**NCU09535, FAD dependent oxidoreductase domain-containing protein in Neurospora crassa [Q7S059]**

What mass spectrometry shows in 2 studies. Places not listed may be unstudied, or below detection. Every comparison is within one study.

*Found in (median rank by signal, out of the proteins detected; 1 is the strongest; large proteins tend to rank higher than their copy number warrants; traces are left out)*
* conidia  rank 1900 of 3600 (1 study)
* cultured cells  rank 2200 of 3600 (1 study)
* mycelium  rank 2300 of 3600 (1 study)